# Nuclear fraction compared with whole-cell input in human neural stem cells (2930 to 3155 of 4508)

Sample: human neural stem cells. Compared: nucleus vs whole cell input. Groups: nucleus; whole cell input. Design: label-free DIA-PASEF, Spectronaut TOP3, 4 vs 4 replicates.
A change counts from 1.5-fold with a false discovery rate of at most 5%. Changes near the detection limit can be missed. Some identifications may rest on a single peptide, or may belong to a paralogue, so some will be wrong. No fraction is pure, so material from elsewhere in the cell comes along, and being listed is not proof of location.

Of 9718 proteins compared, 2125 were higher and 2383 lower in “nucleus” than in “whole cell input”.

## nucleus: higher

| Symbol | Description | Fold |
| --- | --- | --- |
| CRACD | Capping protein-inhibiting regulator of actin dynamics | 2.1× |
| ALKBH5 | RNA demethylase ALKBH5 | 2.1× |
| THY1 | Thy-1 membrane glycoprotein | 2.1× |
| ABL2 | Tyrosine-protein kinase ABL2 | 2× |
| SVIL | Supervillin | 2× |
| CETN2 | Centrin-2 | 2× |
| ZNF85 | Zinc finger protein 85 | 2× |
| TRPM4 | Transient receptor potential cation channel subfamily M member 4 | 2× |
| CEP350 | Centrosome-associated protein 350 | 2× |
| PPP1CB | Serine/threonine-protein phosphatase PP1-beta catalytic subunit | 2× |
| OPHN1 | Oligophrenin-1 | 2× |
| IGSF9 | Protein turtle homolog A | 2× |
| RSBN1 | Lysine-specific demethylase 9 | 2× |
| PPIL2 | RING-type E3 ubiquitin-protein ligase PPIL2 | 2× |
| SNRNP48 | U11/U12 small nuclear ribonucleoprotein 48 kDa protein | 2× |
| ZNF286A | Zinc finger protein 286A | 2× |
| RNASEH1 | Ribonuclease H1 | 2× |
| HHAT | Protein-cysteine N-palmitoyltransferase HHAT | 2× |
| PTP4A3 | Protein tyrosine phosphatase type IVA 3 | 2× |
| ZCCHC10 | Zinc finger CCHC domain-containing protein 10 | 2× |
| TRIM24 | Transcription intermediary factor 1-alpha | 2× |
| SLC12A2 | Solute carrier family 12 member 2 | 2× |
| BRPF1 | Peregrin | 2× |
| ZNF385A | Zinc finger protein 385A | 2× |
| MAGI1 | Membrane-associated guanylate kinase, WW and PDZ domain-containing protein 1 | 2× |
| FSD1L | FSD1-like protein | 2× |
| UNG | Uracil-DNA glycosylase | 2× |
| TUBA4A | Tubulin alpha-4A chain | 2× |
| ASCC3 | Activating signal cointegrator 1 complex subunit 3 | 2× |
| IKZF2 | Zinc finger protein Helios | 2× |
| DHX15 | ATP-dependent RNA helicase DHX15 | 2× |
| CDH3 | Cadherin-3 | 2× |
| CDC6 | Cell division control protein 6 homolog | 2× |
| DHX34 | Probable ATP-dependent RNA helicase DHX34 | 2× |
| ERH | Enhancer of rudimentary homolog | 2× |
| PRPF6 | Pre-mRNA-processing factor 6 | 2× |
| ETV6 | Transcription factor ETV6 | 2× |
| E2F3 | Transcription factor E2F3 | 2× |
| SERINC5 | Serine incorporator 5 | 2× |
| CC2D2A | Coiled-coil and C2 domain-containing protein 2A | 2× |
| EIF5B | Eukaryotic translation initiation factor 5B | 2× |
| NABP2 | SOSS complex subunit B1 | 2× |
| AMPD1 | AMP deaminase 1 | 2× |
| FIZ1 | Flt3-interacting zinc finger protein 1 | 2× |
| ANLN | Anillin | 2× |
| NFATC1 | Nuclear factor of activated T-cells, cytoplasmic 1 | 2× |
| SLC6A6 | Sodium- and chloride-dependent taurine transporter | 2× |
| INTS1 | Integrator complex subunit 1 | 2× |
| USP44 | Ubiquitin carboxyl-terminal hydrolase 44 | 2× |
| CBX4 | E3 SUMO-protein ligase CBX4 | 2× |
| CPSF2 | Cleavage and polyadenylation specificity factor subunit 2 | 2× |
| KIF20B | Kinesin-like protein KIF20B | 2× |
| RAE1 | mRNA export factor RAE1 | 2× |
| TFDP2 | Transcription factor Dp-2 | 2× |
| RAP2C | Ras-related protein Rap-2c | 2× |
| TMEM185B | Transmembrane protein 185B | 2× |
| DDX31 | ATP-dependent DNA helicase DDX31 | 2× |
| SF3B4 | Splicing factor 3B subunit 4 | 2× |
| ASB15 | Ankyrin repeat and SOCS box protein 15 | 2× |
| LAMC1 | Laminin subunit gamma-1 | 2× |
| POGLUT1 | Protein O-glucosyltransferase 1 | 2× |
| ZNF276 | Zinc finger protein 276 | 2× |
| AAAS | Aladin | 2× |
| FLRT2 | Leucine-rich repeat transmembrane protein FLRT2 | 2× |
| LSM11 | U7 snRNA-associated Sm-like protein LSm11 | 2× |
| SUDS3 | Sin3 histone deacetylase corepressor complex component SDS3 | 2× |
| ZBTB9 | Zinc finger and BTB domain-containing protein 9 | 2× |
| KIF5A | Kinesin heavy chain isoform 5A | 2× |
| ARHGAP39 | Rho GTPase-activating protein 39 | 2× |
| SMTN | Smoothelin | 2× |
| PCLO | Protein piccolo | 2× |
| OGG1 | N-glycosylase/DNA lyase | 2× |
| BRIX1 | Ribosome biogenesis protein BRX1 homolog | 2× |
| ATP11C | Phospholipid-transporting ATPase IG | 2× |
| MCTS1 | Malignant T-cell-amplified sequence 1 | 2× |
| NSA2 | Ribosome biogenesis protein NSA2 homolog | 2× |
| CELSR3 | Cadherin EGF LAG seven-pass G-type receptor 3 | 2× |
| SNRPD2 | Small nuclear ribonucleoprotein Sm D2 | 2× |
| TFE3 | Transcription factor E3 | 2× |
| RBAK | RB-associated KRAB zinc finger protein | 2× |
| POLR1F | DNA-directed RNA polymerase I subunit RPA43 | 2× |
| NPM1 | Nucleophosmin | 2× |
| PAX2 | Paired box protein Pax-2 | 2× |
| KDM4C | Lysine-specific demethylase 4C | 2× |
| CLASRP | CLK4-associating serine/arginine rich protein | 2× |
| INTS4 | Integrator complex subunit 4 | 2× |
| PKP4 | Plakophilin-4 | 2× |
| SMARCA2 | SWI/SNF-related matrix-associated actin-dependent regulator of chromatin subfamily A member 2 | 2× |
| KIF2A | Kinesin-like protein KIF2A | 2× |
| RESF1 | Retroelement silencing factor 1 | 2× |
| WWP1 | NEDD4-like E3 ubiquitin-protein ligase WWP1 | 2× |
| H1-5 | Histone H1.5 | 2× |
| NOL8 | Nucleolar protein 8 | 2× |
| RBM18 | Probable RNA-binding protein 18 | 2× |
| MUTYH | Adenine DNA glycosylase | 2× |
| PRORP | Mitochondrial ribonuclease P catalytic subunit | 2× |
| ECM1 | Extracellular matrix protein 1 | 2× |
| SLC1A1 | Excitatory amino acid transporter 3 | 2× |
| DPY30 | Protein dpy-30 homolog | 2× |
| OARD1 | ADP-ribose glycohydrolase OARD1 | 2× |
| CDKN2AIPNL | CDKN2AIP N-terminal-like protein | 2× |
| ZSWIM9 | Uncharacterized protein ZSWIM9 | 2× |
| EMG1 | Ribosomal RNA small subunit methyltransferase NEP1 | 2× |
| PARD3 | Partitioning defective 3 homolog | 2× |
| NUP98 | Nuclear pore complex protein Nup98-Nup96 | 1.9× |
| UTP3 | Something about silencing protein 10 | 1.9× |
| PIN4 | Peptidyl-prolyl cis-trans isomerase NIMA-interacting 4 | 1.9× |
| PEX7 | Peroxisomal targeting signal 2 receptor | 1.9× |
| ZNF624 | Zinc finger protein 624 | 1.9× |
| SF3A3 | Splicing factor 3A subunit 3 | 1.9× |
| MPP7 | MAGUK p55 subfamily member 7 | 1.9× |
| TSPAN4 | Tetraspanin-4 | 1.9× |
| CSNK1A1 | Casein kinase I isoform alpha | 1.9× |

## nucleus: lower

| Gene | Protein name | Fold |
| --- | --- | --- |
| VPS26A | Vacuolar protein sorting-associated protein 26A | 2.1× |
| HECTD2 | Probable E3 ubiquitin-protein ligase HECTD2 | 2.1× |
| TSC2 | Tuberin | 2.1× |
| MRPL30 | Large ribosomal subunit protein uL30m | 2.1× |
| TJAP1 | Tight junction-associated protein 1 | 2.1× |
| GM2A | Ganglioside GM2 activator | 2.1× |
| TNPO3 | Transportin-3 | 2.1× |
| RPL36AL | Ribosomal protein eL42-like | 2.1× |
| NAGLU | Alpha-N-acetylglucosaminidase | 2.1× |
| PRKAR1A | cAMP-dependent protein kinase type I-alpha regulatory subunit | 2.1× |
| EIF3J | Eukaryotic translation initiation factor 3 subunit J | 2.1× |
| DPYSL5 | Dihydropyrimidinase-related protein 5 | 2.1× |
| CARS2 | Probable cysteine--tRNA ligase, mitochondrial | 2.1× |
| SMIM26 | Small integral membrane protein 26 | 2.1× |
| RIOK3 | Serine/threonine-protein kinase RIO3 | 2.1× |
| WDSUB1 | WD repeat, SAM and U-box domain-containing protein 1 | 2.1× |
| PSMG4 | Proteasome assembly chaperone 4 | 2.1× |
| NDUFB11 | NADH dehydrogenase [ubiquinone] 1 beta subcomplex subunit 11, mitochondrial | 2.1× |
| PTER | N-acetyltaurine hydrolase | 2.1× |
| VAT1 | Synaptic vesicle membrane protein VAT-1 homolog | 2.1× |
| CNOT11 | CCR4-NOT transcription complex subunit 11 | 2.1× |
| GID8 | Glucose-induced degradation protein 8 homolog | 2.1× |
| PRMT9 | Protein arginine N-methyltransferase 9 | 2.1× |
| CAB39 | Calcium-binding protein 39 | 2.1× |
| ISCU | Iron-sulfur cluster assembly enzyme ISCU | 2.1× |
| FHIP1B | FHF complex subunit HOOK-interacting protein 1B | 2.1× |
| YWHAE | 14-3-3 protein epsilon | 2.1× |
| DCTN3 | Dynactin subunit 3 | 2.1× |
| TMEM64 | Transmembrane protein 64 | 2.1× |
| WIPI2 | WD repeat domain phosphoinositide-interacting protein 2 | 2.1× |
| DGKA | Diacylglycerol kinase alpha | 2.1× |
| NME7 | Nucleoside diphosphate kinase homolog 7 | 2.1× |
| COX6C | Cytochrome c oxidase subunit 6C | 2.1× |
| RPL13 | Large ribosomal subunit protein eL13 | 2.1× |
| RPS6KA1 | Ribosomal protein S6 kinase alpha-1 | 2.1× |
| MYD88 | Myeloid differentiation primary response protein MyD88 | 2.1× |
| TTC4 | Tetratricopeptide repeat protein 4 | 2.1× |
| BORCS6 | BLOC-1-related complex subunit 6 | 2.1× |
| CYB5R4 | Cytochrome b5 reductase 4 | 2.1× |
| VPS25 | Vacuolar protein-sorting-associated protein 25 | 2.1× |
| PPP1R1A | Protein phosphatase 1 regulatory subunit 1A | 2.1× |
| CCDC32 | Coiled-coil domain-containing protein 32 | 2.1× |
| PTPN23 | Tyrosine-protein phosphatase non-receptor type 23 | 2.1× |
| MCM5 | DNA replication licensing factor MCM5 | 2.1× |
| TRAF2 | TNF receptor-associated factor 2 | 2.1× |
| APBA2 | Amyloid-beta A4 precursor protein-binding family A member 2 | 2.1× |
| HMGCL | Hydroxymethylglutaryl-CoA lyase, mitochondrial | 2.1× |
| PFKFB3 | 6-phosphofructo-2-kinase/fructose-2,6-bisphosphatase 3 | 2.1× |
| SMYD5 | Protein-lysine N-trimethyltransferase SMYD5 | 2.1× |
| GEMIN4 | Gem-associated protein 4 | 2.1× |
| NIPSNAP1 | Protein NipSnap homolog 1 | 2.1× |
| BAD | Bcl2-associated agonist of cell death | 2.1× |
| TSTD1 | Thiosulfate:glutathione sulfurtransferase | 2.1× |
| C1orf50 | Uncharacterized protein C1orf50 | 2.1× |
| CUTA | Protein CutA | 2.1× |
| ILKAP | Integrin-linked kinase-associated serine/threonine phosphatase 2C | 2.1× |
| HINT1 | Adenosine 5'-monophosphoramidase HINT1 | 2.1× |
| RPS23 | Small ribosomal subunit protein uS12 | 2× |
| SLBP | Histone RNA hairpin-binding protein | 2× |
| GOLPH3L | Golgi phosphoprotein 3-like | 2× |
| NDUFB2 | NADH dehydrogenase [ubiquinone] 1 beta subcomplex subunit 2, mitochondrial | 2× |
| HIP1R | Huntingtin-interacting protein 1-related protein | 2× |
| VTA1 | Vacuolar protein sorting-associated protein VTA1 homolog | 2× |
| SEC24A | Protein transport protein Sec24A | 2× |
| IREB2 | Iron-responsive element-binding protein 2 | 2× |
| YWHAH | 14-3-3 protein eta | 2× |
| RANBP9 | Ran-binding protein 9 | 2× |
| TAB2 | TGF-beta-activated kinase 1 and MAP3K7-binding protein 2 | 2× |
| PDIA6 | Protein disulfide-isomerase A6 | 2× |
| GGA3 | ADP-ribosylation factor-binding protein GGA3 | 2× |
| SEPTIN11 | Septin-11 | 2× |
| USP25 | Ubiquitin carboxyl-terminal hydrolase 25 | 2× |
| GPN3 | GPN-loop GTPase 3 | 2× |
| MT-ND6 | NADH-ubiquinone oxidoreductase chain 6 | 2× |
| GLUD1 | Glutamate dehydrogenase 1, mitochondrial | 2× |
| HELZ | Probable helicase with zinc finger domain | 2× |
| ELP4 | Elongator complex protein 4 | 2× |
| KIF5C | Kinesin heavy chain isoform 5C | 2× |
| PFDN4 | Prefoldin subunit 4 | 2× |
| IPO4 | Importin-4 | 2× |
| MOB4 | MOB-like protein phocein | 2× |
| PLA2G15 | Lysosomal phospholipase A and acyltransferase | 2× |
| COPE | Coatomer subunit epsilon | 2× |
| USP11 | Ubiquitin carboxyl-terminal hydrolase 11 | 2× |
| CCT5 | T-complex protein 1 subunit epsilon | 2× |
| ULK3 | Serine/threonine-protein kinase ULK3 | 2× |
| MYDGF | Myeloid-derived growth factor | 2× |
| LRBA | Lipopolysaccharide-responsive and beige-like anchor protein | 2× |
| GOPC | Golgi-associated PDZ and coiled-coil motif-containing protein | 2× |
| CCT8 | T-complex protein 1 subunit theta | 2× |
| PTEN | Phosphatidylinositol 3,4,5-trisphosphate 3-phosphatase and dual-specificity protein phosphatase PTEN | 2× |
| SEPTIN7 | Septin-7 | 2× |
| PLCD1 | 1-phosphatidylinositol 4,5-bisphosphate phosphodiesterase delta-1 | 2× |
| PDIA4 | Protein disulfide-isomerase A4 | 2× |
| AVEN | Cell death regulator Aven | 2× |
| LSS | Lanosterol synthase | 2× |
| WASHC3 | WASH complex subunit 3 | 2× |
| DOLPP1 | Dolichyldiphosphatase 1 | 2× |
| COPB2 | Coatomer subunit beta' | 2× |
| PRKAB1 | 5'-AMP-activated protein kinase subunit beta-1 | 2× |
| ZNF511 | Zinc finger protein 511 | 2× |
| PER1 | Period circadian protein homolog 1 | 2× |
| CPNE2 | Copine-2 | 2× |
| RIC8A | Chaperone Ric-8A | 2× |
| TWSG1 | Twisted gastrulation protein homolog 1 | 2× |
| DHRS11 | Dehydrogenase/reductase SDR family member 11 | 2× |
| APPL2 | DCC-interacting protein 13-beta | 2× |
| COQ5 | 2-methoxy-6-polyprenyl-1,4-benzoquinol methylase, mitochondrial | 2× |
| IRF2BPL | Probable E3 ubiquitin-protein ligase IRF2BPL | 2× |
| BCAR1 | Breast cancer anti-estrogen resistance protein 1 | 2× |
| DENND4C | DENN domain-containing protein 4C | 2× |
| PRMT7 | Protein arginine N-methyltransferase 7 | 2× |
| OCIAD1 | OCIA domain-containing protein 1 | 2× |